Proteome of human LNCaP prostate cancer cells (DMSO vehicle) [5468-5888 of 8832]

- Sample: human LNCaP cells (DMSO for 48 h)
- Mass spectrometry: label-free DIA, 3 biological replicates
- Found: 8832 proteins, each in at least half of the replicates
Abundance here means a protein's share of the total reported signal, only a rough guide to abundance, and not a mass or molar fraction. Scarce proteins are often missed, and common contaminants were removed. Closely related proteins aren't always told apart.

Gene,Name,Abundance (ppm)
BORCS7,BLOC-1-related complex subunit 7,13
CCNL2,Cyclin-L2,13
TGS1,Trimethylguanosine synthase,13
FBXL8,F-box/LRR-repeat protein 8,13
NANP,N-acylneuraminate-9-phosphatase,13
GASK1B,Golgi-associated kinase 1B,13
SGPP1,Sphingosine-1-phosphate phosphatase 1,13
RAB27B,Ras-related protein Rab-27B,13
ACP3,Prostatic acid phosphatase,13
MED18,Mediator of RNA polymerase II transcription subunit 18,13
MOB3A,MOB kinase activator 3A,13
BLM,RecQ-like DNA helicase BLM,13
AFMID,Kynurenine formamidase,13
COX15,Heme A synthase COX15,13
THAP11,THAP domain-containing protein 11,13
GK5,Glycerol kinase 5,13
SRFBP1,Serum response factor-binding protein 1,13
GPSM1,G-protein-signaling modulator 1,13
MUL1,Mitochondrial ubiquitin ligase activator of NFKB 1,13
BAZ2A,Bromodomain adjacent to zinc finger domain protein 2A,13
NSMCE4A,Non-structural maintenance of chromosomes element 4 homolog A,13
SYTL4,Synaptotagmin-like protein 4,13
LRCH3,DISP complex protein LRCH3,13
STK11IP,Serine/threonine-protein kinase 11-interacting protein,13
ICOSLG,ICOS ligand,13
ZMYM1,Zinc finger MYM-type protein 1,13
MTERF1,"Transcription termination factor 1, mitochondrial",13
FAM118B,Protein FAM118B,13
METTL14,N(6)-adenosine-methyltransferase non-catalytic subunit METTL14,13
STYX,Serine/threonine/tyrosine-interacting protein,13
MAGI1,"Membrane-associated guanylate kinase, WW and PDZ domain-containing protein 1",13
TBP,TATA-box-binding protein,13
CDK13,Cyclin-dependent kinase 13,13
MICOS13,MICOS complex subunit MIC13,13
SLC2A1,"Solute carrier family 2, facilitated glucose transporter member 1",13
VPS41,Vacuolar protein sorting-associated protein 41 homolog,13
RASEF,Ras and EF-hand domain-containing protein,13
SETD6,N-lysine methyltransferase SETD6,13
SIK2,Serine/threonine-protein kinase SIK2,13
ST7,Suppressor of tumorigenicity 7 protein,13
TAF3,Transcription initiation factor TFIID subunit 3,13
ELP6,Elongator complex protein 6,13
RNF169,E3 ubiquitin-protein ligase RNF169,13
TAF4,Transcription initiation factor TFIID subunit 4,13
AKR1B10,Aldo-keto reductase family 1 member B10,13
MAPKAP1,Target of rapamycin complex 2 subunit MAPKAP1,13
RBFA,"Putative ribosome-binding factor A, mitochondrial",13
NFKBIE,NF-kappa-B inhibitor epsilon,13
SH3RF1,E3 ubiquitin-protein ligase SH3RF1,13
MAGEC2,Melanoma-associated antigen C2,13
JADE3,Protein Jade-3,13
LAMA3,Laminin subunit alpha-3,13
TMF1,TATA element modulatory factor,13
SLC25A21,Mitochondrial 2-oxodicarboxylate carrier,13
CCDC9,Coiled-coil domain-containing protein 9,13
TACC1,Transforming acidic coiled-coil-containing protein 1,13
MSH6,DNA mismatch repair protein Msh6,13
RABIF,Guanine nucleotide exchange factor MSS4,13
NSD2,Histone-lysine N-methyltransferase NSD2,13
AP5B1,AP-5 complex subunit beta-1,13
WRAP73,WD repeat-containing protein WRAP73,13
OGFOD2,2-oxoglutarate and iron-dependent oxygenase domain-containing protein 2,13
TSPAN9,Tetraspanin-9,13
TAF6,Transcription initiation factor TFIID subunit 6,13
PAXIP1,PAX-interacting protein 1,13
TBC1D10A,TBC1 domain family member 10A,13
MRPL52,Large ribosomal subunit protein mL52,13
C1orf198,Uncharacterized protein C1orf198,13
FBRSL1,Fibrosin-1-like protein,13
NDE1,Nuclear distribution protein nudE homolog 1,13
ALOX15,Polyunsaturated fatty acid lipoxygenase ALOX15,13
MMADHC,Cobalamin trafficking protein CblD,13
TIMM17A,Mitochondrial import inner membrane translocase subunit Tim17-A,13
FAM83F,Protein FAM83F,13
TADA2B,Transcriptional adapter 2-beta,13
USF1,Upstream stimulatory factor 1,13
TSC22D4,TSC22 domain family protein 4,13
KLHL22,Kelch-like protein 22,13
SLC10A7,Sodium/bile acid cotransporter 7,13
GLS2,"Glutaminase liver isoform, mitochondrial",13
CEP76,Centrosomal protein of 76 kDa,13
ECT2,Protein ECT2,13
AHDC1,Transcription factor Gibbin,13
SKP2,S-phase kinase-associated protein 2,13
GMIP,GEM-interacting protein,13
C1orf52,UPF0690 protein C1orf52,13
MIDEAS,Mitotic deacetylase-associated SANT domain protein,13
TASOR2,Protein TASOR 2,13
GPATCH8,G patch domain-containing protein 8,13
CLN3,Battenin,13
KIFAP3,Kinesin-associated protein 3,13
SLC38A2,Sodium-coupled neutral amino acid symporter 2,12
SRCIN1,SRC kinase signaling inhibitor 1,12
ANO10,Anoctamin-10,12
CWF19L2,CWF19-like protein 2,12
FAIM,Fas apoptotic inhibitory molecule 1,12
UVRAG,UV radiation resistance-associated gene protein,12
COMMD1,COMM domain-containing protein 1,12
HSPB8,Heat shock protein beta-8,12
ZNF277,Zinc finger protein 277,12
EDRF1,Erythroid differentiation-related factor 1,12
PSMB10,Proteasome subunit beta type-10,12
PRMT7,Protein arginine N-methyltransferase 7,12
INO80C,INO80 complex subunit C,12
TAF12,Transcription initiation factor TFIID subunit 12,12
GABPB1,GA-binding protein subunit beta-1,12
CHD1,Chromodomain-helicase-DNA-binding protein 1,12
CAPN5,Calpain-5,12
TOMM5,Mitochondrial import receptor subunit TOM5 homolog,12
DTNBP1,Dysbindin,12
CDYL2,Chromodomain Y-like protein 2,12
RUFY2,RUN and FYVE domain-containing protein 2,12
GTPBP3,"5-taurinomethyluridine-[tRNA] synthase subunit GTPB3, mitochondrial",12
FNDC3B,Fibronectin type III domain-containing protein 3B,12
RHOD,Rho-related GTP-binding protein RhoD,12
MAX,Protein max,12
TSPAN14,Tetraspanin-14,12
CLSTN1,Calsyntenin-1,12
DDR1,Epithelial discoidin domain-containing receptor 1,12
AMD1,S-adenosylmethionine decarboxylase proenzyme,12
ANAPC10,Anaphase-promoting complex subunit 10,12
SNX18,Sorting nexin-18,12
PI4KB,Phosphatidylinositol 4-kinase beta,12
RAPGEF2,Rap guanine nucleotide exchange factor 2,12
CABIN1,Calcineurin-binding protein cabin-1,12
MPZL2,Myelin protein zero-like protein 2,12
EFR3A,Protein EFR3 homolog A,12
RNF25,E3 ubiquitin-protein ligase RNF25,12
REPIN1,DNA-binding protein REPIN1,12
PIK3CA,"Phosphatidylinositol 4,5-bisphosphate 3-kinase catalytic subunit alpha isoform",12
JMJD4,2-oxoglutarate and iron-dependent oxygenase JMJD4,12
ATG2A,Autophagy-related protein 2 homolog A,12
HPN,Serine protease hepsin,12
C1orf50,Uncharacterized protein C1orf50,12
ACP6,Lysophosphatidic acid phosphatase type 6,12
GNA11,Guanine nucleotide-binding protein subunit alpha-11,12
UBE3B,Ubiquitin-protein ligase E3B,12
CCNH,Cyclin-H,12
ABCA3,Phospholipid-transporting ATPase ABCA3,12
AASS,"Alpha-aminoadipic semialdehyde synthase, mitochondrial",12
MUTYH,Adenine DNA glycosylase,12
MRM1,"rRNA methyltransferase 1, mitochondrial",12
PARP16,Protein mono-ADP-ribosyltransferase PARP16,12
BRPF3,Bromodomain and PHD finger-containing protein 3,12
ULK3,Serine/threonine-protein kinase ULK3,12
TAF9B,Transcription initiation factor TFIID subunit 9B,12
EPB41L2,Band 4.1-like protein 2,12
PNPLA8,Calcium-independent phospholipase A2-gamma,12
ANKRD44,Serine/threonine-protein phosphatase 6 regulatory ankyrin repeat subunit B,12
IQGAP2,Ras GTPase-activating-like protein IQGAP2,12
AKAP11,A-kinase anchor protein 11,12
INPP5A,Inositol polyphosphate-5-phosphatase A,12
HJURP,Holliday junction recognition protein,12
BTBD2,BTB/POZ domain-containing protein 2,12
SIRT1,NAD-dependent protein deacetylase sirtuin-1,12
MAP3K7,Mitogen-activated protein kinase kinase kinase 7,12
SMIM10L1,Small integral membrane protein 10-like protein 1,12
VPS13D,Intermembrane lipid transfer protein VPS13D,12
ZMIZ1,Zinc finger MIZ domain-containing protein 1,12
LRRC1,Leucine-rich repeat-containing protein 1,12
B4GAT1,"Beta-1,4-glucuronyltransferase 1",12
TPM1,Tropomyosin alpha-1 chain,12
CHD6,Chromodomain-helicase-DNA-binding protein 6,12
GLCCI1,Glucocorticoid-induced transcript 1 protein,12
CD59,CD59 glycoprotein,12
SPDL1,Protein Spindly,12
IFT20,Intraflagellar transport protein 20 homolog,12
BIRC2,Baculoviral IAP repeat-containing protein 2,12
ENPP1,Ectonucleotide pyrophosphatase/phosphodiesterase family member 1,12
PAFAH2,"Platelet-activating factor acetylhydrolase 2, cytoplasmic",12
SINHCAF,SIN3-HDAC complex-associated factor,12
TDRD3,Tudor domain-containing protein 3,12
RAC3,Ras-related C3 botulinum toxin substrate 3,12
RFX1,MHC class II regulatory factor RFX1,12
RAD18,E3 ubiquitin-protein ligase RAD18,12
NOTCH1,Neurogenic locus notch homolog protein 1,12
TRIM21,E3 ubiquitin-protein ligase TRIM21,12
ACOT11,Acyl-coenzyme A thioesterase 11,12
KIF15,Kinesin-like protein KIF15,12
CINP,Cyclin-dependent kinase 2-interacting protein,12
CHCHD6,MICOS complex subunit MIC25,12
NAALAD2,N-acetylated-alpha-linked acidic dipeptidase 2,12
ZNF773,Zinc finger protein 773,12
SOCS6,Suppressor of cytokine signaling 6,12
METTL8,"tRNA N(3)-cytidine methyltransferase METTL8, mitochondrial",12
CCNDBP1,Cyclin-D1-binding protein 1,12
C2CD5,C2 domain-containing protein 5,12
ZNF316,Zinc finger protein 316,12
NAA80,N-alpha-acetyltransferase 80,12
EFCAB14,EF-hand calcium-binding domain-containing protein 14,12
CENPF,Centromere protein F,12
FNBP1,Formin-binding protein 1,12
PJA2,E3 ubiquitin-protein ligase Praja-2,12
DEPTOR,DEP domain-containing mTOR-interacting protein,12
DEPDC5,GATOR1 complex protein DEPDC5,12
DNAJC21,DnaJ homolog subfamily C member 21,12
ATXN7L3B,Ataxin-7-like protein 3B,12
C3,Complement C3,12
BCL9,B-cell CLL/lymphoma 9 protein,12
ATP2B2,Plasma membrane calcium-transporting ATPase 2,12
TRAF6,TNF receptor-associated factor 6,12
CA12,Carbonic anhydrase 12,12
KIF21A,Kinesin-like protein KIF21A,12
RBM42,RNA-binding protein 42,12
TRIO,Triple functional domain protein,12
MRM2,"rRNA methyltransferase 2, mitochondrial",12
USP38,Ubiquitin carboxyl-terminal hydrolase 38,12
MAP3K20,Mitogen-activated protein kinase kinase kinase 20,12
DEF6,Differentially expressed in FDCP 6 homolog,12
PEX13,Peroxisomal membrane protein PEX13,12
KIF1C,Kinesin-like protein KIF1C,12
TSPYL4,Testis-specific Y-encoded-like protein 4,12
LPIN3,Phosphatidate phosphatase LPIN3,12
TRIM11,E3 ubiquitin-protein ligase TRIM11,12
HMG20B,SWI/SNF-related matrix-associated actin-dependent regulator of chromatin subfamily E member 1-related,12
EVPL,Envoplakin,12
NSMCE2,E3 SUMO-protein ligase NSE2,12
BHLHA15,Class A basic helix-loop-helix protein 15,12
CRYBG3,Very large A-kinase anchor protein,12
HSPA2,Heat shock-related 70 kDa protein 2,12
TBC1D25,TBC1 domain family member 25,12
LRRC42,Leucine-rich repeat-containing protein 42,12
CEP78,Centrosomal protein of 78 kDa,12
LRP1,Prolow-density lipoprotein receptor-related protein 1,12
P3H4,Endoplasmic reticulum protein SC65,12
DNAL1,Dynein axonemal light chain 1,12
EIF1AD,Probable RNA-binding protein EIF1AD,12
BSPRY,B box and SPRY domain-containing protein,12
HSPA12A,Heat shock 70 kDa protein 12A,12
SLC25A23,Mitochondrial adenyl nucleotide antiporter SLC25A23,12
FKBP7,Peptidyl-prolyl cis-trans isomerase FKBP7,12
SLC19A2,Thiamine transporter 1,12
CFAP418,Cilia- and flagella-associated protein 418,12
DNM3,Dynamin-3,12
ZNF384,Zinc finger protein 384,12
CLN8,Protein CLN8,12
CDKN2AIPNL,CDKN2AIP N-terminal-like protein,12
SHROOM1,Protein Shroom1,12
GATA2,Endothelial transcription factor GATA-2,12
POP5,Ribonuclease P/MRP protein subunit POP5,12
BICD2,Protein bicaudal D homolog 2,12
CBLL1,E3 ubiquitin-protein ligase Hakai,12
FAM3A,Protein FAM3A,12
LRCH4,Leucine-rich repeat and calponin homology domain-containing protein 4,12
CBX2,Chromobox protein homolog 2,12
CTSC,Dipeptidyl peptidase 1,12
PRCC,Proline-rich protein PRCC,12
DHX33,ATP-dependent RNA helicase DHX33,12
ENTPD5,Nucleoside diphosphate phosphatase ENTPD5,12
NFATC1,"Nuclear factor of activated T-cells, cytoplasmic 1",12
ALKBH3,Alpha-ketoglutarate-dependent dioxygenase alkB homolog 3,12
METTL18,Histidine protein methyltransferase 1 homolog,12
TPRG1L,Tumor protein p63-regulated gene 1-like protein,12
MTO1,"5-taurinomethyluridine-[tRNA] synthase subunit MTO1, mitochondrial",12
TAF5L,TAF5-like RNA polymerase II p300/CBP-associated factor-associated factor 65 kDa subunit 5L,12
SKA1,SKA complex subunit 1,12
WDR19,WD repeat-containing protein 19,12
PYROXD1,Pyridine nucleotide-disulfide oxidoreductase domain-containing protein 1,11
RETREG2,Reticulophagy regulator 2,11
RNF123,E3 ubiquitin-protein ligase RNF123,11
CCDC71L,Coiled-coil domain-containing protein 71L,11
C5orf24,UPF0461 protein C5orf24,11
TEX30,Testis-expressed protein 30,11
DMAC2,Distal membrane-arm assembly complex protein 2,11
FBXO38,F-box only protein 38,11
RPUSD2,Pseudouridylate synthase RPUSD2,11
NACC2,Nucleus accumbens-associated protein 2,11
ASTE1,Single-strand DNA endonuclease ASTE1,11
MLST8,Target of rapamycin complex subunit LST8,11
MAP2K5,Dual specificity mitogen-activated protein kinase kinase 5,11
ERC1,ELKS/Rab6-interacting/CAST family member 1,11
SENP7,Sentrin-specific protease 7,11
RBM23,Probable RNA-binding protein 23,11
RAB40C,Ras-related protein Rab-40C,11
MIF4GD,MIF4G domain-containing protein,11
RILP,Rab-interacting lysosomal protein,11
TTC8,Tetratricopeptide repeat protein 8,11
MTHFR,Methylenetetrahydrofolate reductase (NADPH),11
HSP90AA4P,Putative heat shock protein HSP 90-alpha A4,11
SNF8,Vacuolar-sorting protein SNF8,11
PET100,"Protein PET100 homolog, mitochondrial",11
AP3M2,AP-3 complex subunit mu-2,11
HOMER1,Homer protein homolog 1,11
SNAP47,Synaptosomal-associated protein 47,11
PDZD8,PDZ domain-containing protein 8,11
CDR2L,Cerebellar degeneration-related protein 2-like,11
DDX43,Probable ATP-dependent RNA helicase DDX43,11
BMI1,Polycomb complex protein BMI-1,11
KDM5C,Lysine-specific demethylase 5C,11
FHIP1B,FHF complex subunit HOOK-interacting protein 1B,11
METTL25,Probable methyltransferase-like protein 25,11
EEF2KMT,Protein-lysine N-methyltransferase EEF2KMT,11
UBR2,E3 ubiquitin-protein ligase UBR2,11
CDK5RAP1,Mitochondrial tRNA methylthiotransferase CDK5RAP1,11
PXMP2,Peroxisomal membrane protein 2,11
PCMTD1,Protein-L-isoaspartate O-methyltransferase domain-containing protein 1,11
MLLT6,Protein AF-17,11
ANKRD16,Ankyrin repeat domain-containing protein 16,11
SYVN1,E3 ubiquitin-protein ligase synoviolin,11
STARD3,StAR-related lipid transfer protein 3,11
MINK1,Misshapen-like kinase 1,11
RBL1,Retinoblastoma-like protein 1,11
SPAG1,Sperm-associated antigen 1,11
EIF2AK3,Eukaryotic translation initiation factor 2-alpha kinase 3,11
ATG13,Autophagy-related protein 13,11
PPT2,Lysosomal thioesterase PPT2,11
LPCAT4,Lysophospholipid acyltransferase LPCAT4,11
REL,Proto-oncogene c-Rel,11
TMEM65,Transmembrane protein 65,11
SMC6,Structural maintenance of chromosomes protein 6,11
TADA1,Transcriptional adapter 1,11
RALGAPA2,Ral GTPase-activating protein subunit alpha-2,11
GPR158,Metabotropic glycine receptor,11
TRIP10,Cdc42-interacting protein 4,11
SHCBP1,SHC SH2 domain-binding protein 1,11
HIVEP2,Transcription factor HIVEP2,11
NDUFB11,"NADH dehydrogenase [ubiquinone] 1 beta subcomplex subunit 11, mitochondrial",11
PARP4,Protein mono-ADP-ribosyltransferase PARP4,11
TBL1X,F-box-like/WD repeat-containing protein TBL1X,11
TECPR2,Tectonin beta-propeller repeat-containing protein 2,11
CAMKK1,Calcium/calmodulin-dependent protein kinase kinase 1,11
PHLDB1,Pleckstrin homology-like domain family B member 1,11
TDRD7,Tudor domain-containing protein 7,11
VPS36,Vacuolar protein-sorting-associated protein 36,11
ZBTB21,Zinc finger and BTB domain-containing protein 21,11
LRP10,Low-density lipoprotein receptor-related protein 10,11
FXYD3,FXYD domain-containing ion transport regulator 3,11
UBL7,Ubiquitin-like protein 7,11
EVI5L,EVI5-like protein,11
TBC1D7,TBC1 domain family member 7,11
PUS10,tRNA pseudouridine synthase Pus10,11
CYP2U1,Cytochrome P450 2U1,11
TCF20,Transcription factor 20,11
MGA,MAX gene-associated protein,11
STK16,Serine/threonine-protein kinase 16,11
SKI,Ski oncogene,11
FSAF1,40S small subunit processome assembly factor 1,11
ZFYVE19,Abscission/NoCut checkpoint regulator,11
BTBD9,BTB/POZ domain-containing protein 9,11
FAM200C,Protein FAM200C,11
POMK,Protein O-mannose kinase,11
CFAP97,Cilia- and flagella-associated protein 97,11
SGTB,Small glutamine-rich tetratricopeptide repeat-containing protein beta,11
MAP3K4,Mitogen-activated protein kinase kinase kinase 4,11
CTSO,Cathepsin O,11
CYP2J2,Cytochrome P450 2J2,11
GNMT,Glycine N-methyltransferase,11
INPP4A,Inositol polyphosphate-4-phosphatase type I A,11
TTC39B,Tetratricopeptide repeat protein 39B,11
ATF7IP,Activating transcription factor 7-interacting protein 1,11
RRAS,Ras-related protein R-Ras,11
PPIC,Peptidyl-prolyl cis-trans isomerase C,11
PPP6R2,Serine/threonine-protein phosphatase 6 regulatory subunit 2,11
ARMC5,Armadillo repeat-containing protein 5,11
PANX1,Pannexin-1,11
MARCHF6,E3 ubiquitin-protein ligase MARCHF6,11
CENPI,Centromere protein I,11
ZFYVE21,Zinc finger FYVE domain-containing protein 21,11
MMS22L,Protein MMS22-like,11
SLC2A6,"Solute carrier family 2, facilitated glucose transporter member 6",11
DDX60,Probable ATP-dependent RNA helicase DDX60,11
GPRASP2,G-protein coupled receptor-associated sorting protein 2,11
NRDE2,Nuclear exosome regulator NRDE2,11
SLC29A3,Equilibrative nucleoside transporter 3,11
CD47,Leukocyte surface antigen CD47,11
ERVK3-1,Endogenous retrovirus group K3 member 1,11
SLC35F2,Solute carrier family 35 member F2,11
FRMD8,FERM domain-containing protein 8,11
RBSN,Rabenosyn-5,11
ARHGAP27,Rho GTPase-activating protein 27,11
ZFAND5,AN1-type zinc finger protein 5,11
LARP1B,La-related protein 1B,11
HMBOX1,Homeobox-containing protein 1,11
SCAF4,SR-related and CTD-associated factor 4,11
ATG5,Autophagy protein 5,11
CEP170B,Centrosomal protein of 170 kDa protein B,11
SIPA1L3,Signal-induced proliferation-associated 1-like protein 3,11
MTRR,Methionine synthase reductase,11
NXF2,Nuclear RNA export factor 2,11
TMEM38B,Trimeric intracellular cation channel type B,11
RGS3,Regulator of G-protein signaling 3,11
TRAFD1,TRAF-type zinc finger domain-containing protein 1,11
ZBTB43,Zinc finger and BTB domain-containing protein 43,11
TMUB1,Transmembrane and ubiquitin-like domain-containing protein 1,11
MAP4K5,Mitogen-activated protein kinase kinase kinase kinase 5,11
BBS1,BBSome complex member BBS1,11
TTYH3,Protein tweety homolog 3,11
RNF149,E3 ubiquitin-protein ligase RNF149,11
IFT88,Intraflagellar transport protein 88 homolog,11
TRAM1,Translocating chain-associated membrane protein 1,11
GPATCH1,G patch domain-containing protein 1,11
IGSF3,Immunoglobulin superfamily member 3,11
TNK1,Non-receptor tyrosine-protein kinase TNK1,11
EEF1AKMT2,EEF1A lysine methyltransferase 2,11
ARNT,Aryl hydrocarbon receptor nuclear translocator,11
DLGAP4,Disks large-associated protein 4,11
MAPRE2,Microtubule-associated protein RP/EB family member 2,11
BBS5,BBSome complex member BBS5,11
E2F4,Transcription factor E2F4,11
NOSTRIN,Nostrin,11
IFT70A,Intraflagellar transport protein 70A,11
NFKBIA,NF-kappa-B inhibitor alpha,11
RFXANK,DNA-binding protein RFXANK,11
RIGI,Antiviral innate immune response receptor RIG-I,11
RXRA,Retinoic acid receptor RXR-alpha,11
PRKAB1,5'-AMP-activated protein kinase subunit beta-1,11
SLC35E2B,Solute carrier family 35 member E2B,11
SCCPDH,Saccharopine dehydrogenase-like oxidoreductase,11
RFXAP,Regulatory factor X-associated protein,11
TTC7B,Tetratricopeptide repeat protein 7B,11
NOVA1,RNA-binding protein Nova-1,11
SLMAP,Sarcolemmal membrane-associated protein,11
ACAD11,Acyl-CoA dehydrogenase family member 11,11
PROM2,Prominin-2,11
GHDC,GH3 domain-containing protein,11
MEX3A,RNA-binding protein MEX3A,11
MSL2,E3 ubiquitin-protein ligase MSL2,11
SLC39A6,Zinc transporter ZIP6,11
C16orf87,UPF0547 protein C16orf87,11
ANKRD27,Ankyrin repeat domain-containing protein 27,11
TAX1BP1,Tax1-binding protein 1,11